## CDT1, DNA replication factor Cdt1 in Homo sapiens

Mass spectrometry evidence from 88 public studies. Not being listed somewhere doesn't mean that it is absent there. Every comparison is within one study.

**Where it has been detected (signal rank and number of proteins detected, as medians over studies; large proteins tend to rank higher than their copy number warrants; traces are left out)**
- frontal cortex | #1700 of 3700 (1 study)
- 2-cell embryo | #2600 of 6100 (1 study)
- MD55A3 cells | #3300 of 7700 (1 study)
- fibroblasts (Homo sapiens with Human betaherpesvirus 5) | #3400 of 6900 (1 study)
- Flp-In T-REx 293 cells | #3800 of 8300 (1 study)
- 22Rv1 cells | #3200 of 6100 (2 studies, 2100 to 4400)
- HT-29 cells | #3700 of 7500 (1 study)
- IMR-90 cells | #4400 of 8800 (1 study)
- Merkel cell carcinoma xenograft tumor (Homo sapiens with Mus musculus) | #4900 of 11000 (1 study)
- Jurkat cells | #4500 of 7600 (2 studies, 4400 to 4600)
- HMC3 cells | #4700 of 8200 (1 study)
- HEK293 cells | #4700 of 7200 (8 studies, middle half 4200 to 4800)
- 1321N1 cells | #5900 of 11000 (1 study)
- MV4-11 cells | #5000 of 7400 (1 study)
- MEL202 R625G-DEG cells | #5300 of 7900 (1 study)
- MCF-7 cells | #5500 of 8400 (4 studies, 4600 to 6200)
- K562 cells | #5500 of 8100 (1 study)
- NALM-6 cells | #5500 of 8100 (1 study)
- HCT116 cells | #5800 of 8700 (3 studies, 4500 to 6200)
- NCI-H929 cells | #5800 of 8500 (1 study)
- Huh7 cells | #6300 of 9500 (2 studies, 5600 to 7000)
- T-REx-293 cells | #6200 of 8900 (1 study)
- prostate cancer cells | #6400 of 9600 (1 study)
- SK-MEL-28 cells | #7000 of 11000 (1 study)
- NCI-H660 cells | #6500 of 9500 (1 study)
- LS180 cells | #7200 of 11000 (1 study)
- MDA-MB-468 cells | #7500 of 11000 (1 study)

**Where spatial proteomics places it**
- nucleus | NCI-H1975 cells, NCI-H2009 cells, Flp-In 293 cells, HEK293 cells
- nucleosol | HCC827 cells, MCF7 cells, NCI-H322 cells

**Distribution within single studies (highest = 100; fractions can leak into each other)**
- MCF7 cells 100, T47D cells 78, SUM149PT cells 74, HCC38 cells 73, down to MDA-MB-157 cells 45
- HCC1937 cells 100, MDA-MB-468 cells 74, MDA-MB-453 cells 68, MDA-MB-231 cells 61, down to HCC1599 cells 53
- KARPAS-45 cells 100, COG-LL-394h cells 86, A3 cells 85, MOLT-3 cells 82, down to MN-60 cells 33

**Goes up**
- primary B cells isolated from human peripheral blood and cultured | EBV infection (28 days) vs uninfected | 2.1× (n=3)
- cultured human cells (FamC set) | Torin vs DMSO | 1.6× (n=4)
- human HCT116 cells | indisulam (24 h) vs DMSO | 6.1× (n=6)
- crude chromatin fraction of human HEK293 cells | heat shock vs control | 2.5× (n=3)
- crude chromatin fraction of human HEK293 cells | heat shock followed by recovery vs control | 2.3× (n=3)
- human HEK293T cells | MLN4924 (2 µM, 6 h) vs DMSO | 6× (n=3)
- human HEK293T cells | MLN4924 (2 µM, 24 h) vs DMSO | 8× (n=3)
- human HEK293 Flp-In T-REx cells expressing PSMA4-miniTurbo | MG132 (20 µM, 4 h) vs untreated | 3.1× (n=4)
- human HEK293T cells | chronic heat stress 39 °C for 1 day vs 37 °C, wild type | 2.1× (n=3)
- human HEK293T cells | chronic heat stress 39 °C for 4 days vs 37 °C, wild type | 2.2× (n=3)
- human HEK293T cells | chronic heat stress 39 °C for 4 days vs 37 °C, Hsp90α knockout | 2.5× (n=3)
- human HEK293T cells | MG132 vs DMSO in complete medium | 2.8× (n=4)
- human HEK293T cells | MLN4924 vs DMSO in complete medium | 7.7× (n=4)
- human IMR90 lung fibroblasts | 8 uM Bortezomib (4 h) vs untreated, proliferative cells | 2.7× (n=4)
- human IMR90 lung fibroblasts | 8 uM Bortezomib (4 h) vs untreated, senescent cells | 2.2× (n=4)
- early-stage non-small cell lung cancer tumours | squamous cell carcinoma vs adenocarcinoma | 1.8× (n=32)
- early-stage non-small cell lung cancer tumours | large cell carcinoma vs adenocarcinoma | 2.5× (n=22)
- early-stage non-small cell lung cancer tumours | large cell neuroendocrine carcinoma vs adenocarcinoma | 4.2× (n=10)
- human OPM2 multiple myeloma cells | 100 nM carfilzomib (4 h) vs DMSO | 1.4× (n=3)
- human OPM2 multiple myeloma cells | 3 nM carfilzomib (16 h) vs DMSO | 1.5× (n=3)
- human OV81.2 ovarian cancer cells | wheldone (1 µM, 24 h) vs DMSO | 2.3× (n=3)
- human PANC-1 pancreatic cancer cells | PRLX-93936 (500 nM, 6 h) vs DMSO | 2.2× (n=2)
- human PANC-1 pancreatic cancer cells | PRLX-93936 (500 nM, 10 h) vs DMSO | 2.2× (n=3)

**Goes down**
- human A375 melanoma cells | riboflavin-deficient vs 1 µM riboflavin medium, 96 h | 1.8× (n=5)
- human A375 melanoma cells | riboflavin-deficient vs 1 µM riboflavin medium, 144 h | quantified only in riboflavin 144 h (n=5)
- human A549 lung epithelial cells | A. baumannii outer membrane vesicles (100 μg/ml, 3 h) vs PBS | 3.3× (n=5)
- cultured human cells | covalent PIN1 inhibitor CL71 vs DMSO | 1.7× (n=2)
- human HCC827 lung adenocarcinoma cells | gefitinib-resistant HCC827/GR vs parental HCC827 | quantified only in HCC827 parental (n=3)
- human HEK293 cells | BI03058451 (1 µM, 24 h) vs DMSO | 1.8× (n=3)
- human HEK293 cells | cycloheximide (100 µg/ml, 24 h) vs DMSO | 1.7× (n=3)
- human HEK293 cells | CC-885 (1 µM, 24 h) vs DMSO | 1.7× (n=3)
- human HEK293 cells | ATP5F1B knockout vs wild type | 1.5× (n=3)
- human HEK293 wild-type cells | hypoxia (1% O2, 1 week) vs normoxia (21% O2) | 2.2× (n=3)
- human HEK293T cells | DMAC1 knockout vs wild type | quantified only in wild type (n=3)
- human HEK293T cells | NDUFAF4 knockout vs wild type | 1.7× (n=3)
- human HEK293T cells | NDUFB10 knockout vs wild type | quantified only in wild type (n=3)
- human HMC3 microglial cells | narciclasine (24 h) vs DMSO | 3.5× (n=3)
- human HMC3 microglial cells | Torin2 (24 h) vs DMSO | 1.8× (n=3)
- human HT-1080 fibrosarcoma cells | elesclomol with CuCl2 vs vehicle (DMSO) | 1.3× (n=3)
- human Huh7 hepatoma cells | MERS-CoV infection (24 h) vs mock | 1.4× (n=3)
- proliferative early-passage human IMR90 lung fibroblasts | DMAG-17 (3 days) vs untreated | quantified only in untreated (n=3)
- proliferative early-passage human IMR90 lung fibroblasts | serum starvation (0.01% FBS, 1 day) vs complete medium | quantified only in untreated (n=3)
- proliferative early-passage human IMR90 lung fibroblasts | hydrogen peroxide (2 h, lysed 24 h later) vs untreated | quantified only in untreated (n=3)
- human IMR90 lung fibroblasts | replicative senescence vs proliferative, both treated with 8 uM Bortezomib for 4 h | 1.7× (n=4)
- human iPSC-derived cells carrying doxycycline-inducible NGN2, cultured feeder-free | day 7 of neuronal induction vs undifferentiated iPSCs | quantified only in iPSC (n=3)
- human iPSC-derived cells carrying doxycycline-inducible NGN2, cultured feeder-free | day 14 of neuronal induction vs undifferentiated iPSCs | quantified only in iPSC (n=3)
- human KOLF2.1J iPSCs differentiated into neurons in culture | day 3 of neuronal differentiation vs undifferentiated iPSCs | 2.3× (n=5)
- human KOLF2.1J iPSCs differentiated into neurons in culture | day 7 of neuronal differentiation vs undifferentiated iPSCs | quantified only in day 0 (n=5)
- human KOLF2.1J iPSCs differentiated into neurons in culture | day 10 of neuronal differentiation vs undifferentiated iPSCs | quantified only in day 0 (n=5)
- human KOLF2.1J iPSCs differentiated into neurons in culture | day 14 of neuronal differentiation vs undifferentiated iPSCs | quantified only in day 0 (n=5)
- human K562 leukemia cells | CDS2 knockout vs control sgRNA | 3× (n=4)
- human KASUMI-10 acute lymphoblastic leukemia cells | triciribine (24 h) vs DMSO (24 h) | 1.3× (n=4)
- human MCF7 breast cancer cells | STARD7 shRNA knockdown vs control shRNA | 6.9× (n=3)
- human MCF7 breast cancer cells | long-term estrogen-deprived (LTED) vs parental, both serum-starved and unstimulated | 2.3× (n=3)
- human MCF7 breast cancer cells | tamoxifen-resistant (TAMR) vs parental, both serum-starved and unstimulated | 4× (n=3)
- human MD55A3 melanoma cells | IFNγ (250 U/ml, 48 h) vs untreated | 12× (n=2)
- human MDA-MB-231 breast cancer cells | palbociclib (7 days) vs DMSO, in serum-containing medium | 1.9× (n=2)
- human MDA-MB-231 breast cancer cells | palbociclib (7 days) vs DMSO, serum-free medium for the last 24 h | 2.1× (n=3)
- human MDA-MB-231 breast cancer cells | WEHI-092 (6 h) vs DMSO | 2.1× (n=5)
- human MEG-01 megakaryoblastic cells | wild-type FLI1 overexpression vs empty vector | 1.6× (n=4)
- human NCI-H1944 lung adenocarcinoma cells | IFN-γ (24 h) vs no IFN-γ, both with PTP4A1 siRNA | 1.4× (n=3)
- human NCI-H1944 lung adenocarcinoma cells | IFN-γ (48 h) vs no IFN-γ, both with PTP4A1 siRNA | 1.9× (n=3)
- human NCI-H660 cells | compound T (48 h) vs DMSO | 1.7× (n=3)
- human PANC-1 pancreatic cancer cells | RMC-7977 (24 h) vs DMSO | 2.1× (n=3)
- human PANC-1 pancreatic cancer cells | RMC-7977 (168 h) vs DMSO | 2.8× (n=3)
- human PaTu-8988T pancreatic cancer cells | 5 uM brequinar (24 h) vs DMSO | 2.7× (n=3)
- human SU-DHL-6 diffuse large B cell lymphoma cells | DOT1L inhibitor plus EZH2 inhibitor vs DMSO | 1.5× (n=4)
- human SW1222 colorectal cancer cells | hypoxia vs normoxia, both at pH 6.4 | 2× (n=3)
- human SW1222 colorectal cancer cells | acidic pH 6.4 vs pH 7.4, both in hypoxia | 1.6× (n=3)
- human THP-1 monocytic cells | 40 nM bis-HTE-dd-cGAMP for 18 h vs untreated | 2× (n=4)
- human naive pluripotent stem cells differentiated in 2D culture toward trophectoderm | 2% DMSO vs N2B27 medium without DMSO | 1.8×

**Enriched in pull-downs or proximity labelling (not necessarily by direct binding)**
- anti-IgG, anti-CXXC1 and anti-SETD1 immunoprecipitations from human multiple myeloma cells | CXXC1 pull-down vs IgG control | quantified only in CXXC1 IP (n=4)
- streptavidin pull-downs of biotinylated proteins from human RKO cells expressing TurboID-TRIM52 vs streptavidin pull-downs of biotinylated proteins from human RKO cells expressing TurboID-EGFP | TurboID-TRIM52 pull-down vs TurboID-EGFP pull-down, both with epoxomicin | 3.8× (n=3)
- anti-HA pull-downs from human SH-SY5Y cells stably expressing HA-FLAG-tagged proteins | HA-FLAG-CCNF pull-down vs HA-FLAG-TBC1D7 pull-down | quantified only in CCNF bait (n=3)
- anti-Cav-1 pull-downs from human XG-21 myeloma cells vs anti-IgG isotype control pull-downs from human XG-21 myeloma cells | Cav-1 pull-down vs IgG isotype control pull-down | quantified only in Cav-1 IP (n=5)

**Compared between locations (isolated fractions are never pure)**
- Homo sapiens HEK293F cells | nuclear fraction vs cytoplasmic fraction | quantified only in nucleus input (n=4)
- Homo sapiens | PC3 vs 22RV1 cells, both vehicle controls in full medium | quantified only in 22RV1 control (n=2)

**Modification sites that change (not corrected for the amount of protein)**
- S31 phosphorylation (Q9H211): human HCT116 cells | Salmonella infection (30 min) vs uninfected | 1.8× lower (n=3)
- S318 phosphorylation (Q9H211): human RPE-1 retinal pigment epithelial cells | DYRK1A(WT)-SFB overexpression vs parental | 4.8× lower (n=4)
- S318 phosphorylation (Q9H211): human RPE-1 retinal pigment epithelial cells | kinase-dead DYRK1A(K188R)-SFB vs wild-type DYRK1A-SFB overexpression | 3.7× higher (n=4)
- S391 phosphorylation (Q9H211): human pancreatic ductal adenocarcinoma cells | copanlisib plus subasumstat (24 h) vs vehicle control (24 h) | 1.9× lower (n=3)
- S394 phosphorylation (Q9H211): human pancreatic ductal adenocarcinoma cells | copanlisib plus subasumstat (24 h) vs vehicle control (24 h) | 1.8× lower (n=3)
- S411 phosphorylation (Q9H211): human DLD-1 cells | 10% serum (10 min) vs untreated | 2.9× higher (n=4)
- S42 phosphorylation (Q9H211): human BL-2 Burkitt lymphoma cells | 30 min anti-IgM stimulation vs unstimulated, both with DMSO solvent | 1.5× lower (n=2)
- S45 phosphorylation (Q9H211): human pancreatic ductal adenocarcinoma cells | copanlisib (24 h) vs vehicle control (24 h) | 3.3× lower (n=3)
- S45 phosphorylation (Q9H211): human pancreatic ductal adenocarcinoma cells | copanlisib plus subasumstat (24 h) vs vehicle control (24 h) | 2.8× lower (n=3)
- S73 phosphorylation (Q9H211): human BL-2 Burkitt lymphoma cells | 30 min anti-IgM stimulation vs unstimulated, both with DMSO solvent | 2.1× higher (n=2)
- S73 phosphorylation (Q9H211): human BT-474 cells | 10% serum (10 min) vs untreated | 22× higher (n=4)
- S73 phosphorylation (Q9H211): human DLD-1 cells | 10% serum (10 min) vs untreated | 9.3× higher (n=4)
- S73 phosphorylation (Q9H211): human HaCaT cells | 10% serum (10 min) vs untreated | 65× higher (n=4)
- S73 phosphorylation (Q9H211): human HepG2 cells | 10% serum (10 min) vs untreated | 7.8× higher (n=4)
- S73 phosphorylation (Q9H211): human ML-1 cells | 10% serum (10 min) vs untreated | 9.3× higher (n=4)
- S73 phosphorylation (Q9H211): human SU-DHL-4 cells | additional 10% serum (10 min) vs untreated | 3.3× higher (n=4)
- S73 phosphorylation (Q9H211): human WM239a melanoma cells stably expressing BRAF V600E | trametinib (1 µM, 2 h) vs DMSO | 8.3× lower (n=4)
- S73 phosphorylation (Q9H211): human WM239a melanoma cells stably transfected with empty vector | 100 nM trametinib (2 h) vs DMSO | 5.1× lower (n=4)
- S93 phosphorylation (Q9H211): human BT-474 cells | 10% serum (10 min) vs untreated | 7.2× lower (n=4)
- S93 phosphorylation (Q9H211): human DLD-1 cells | 10% serum (10 min) vs untreated | 6.9× lower (n=4)
- S93 phosphorylation (Q9H211): human HaCaT cells | 10% serum (10 min) vs untreated | 5.9× lower (n=4)
- T29 phosphorylation (Q9H211): human NCI-H358 lung cancer cells | MRTX1257 (24 h) vs DMSO | 2.2× lower (n=4)
- T29 phosphorylation (Q9H211): human HCT116 cells | Salmonella infection (30 min) vs uninfected | 1.9× lower (n=3)
- T29 phosphorylation (Q9H211): human MIA PaCa-2 pancreatic cancer cells | MRTX1257 (24 h) vs DMSO | 2× lower (n=4)
- T82 phosphorylation (Q9H211): human DLD-1 cells | 10% serum (10 min) vs untreated | 3.4× lower (n=4)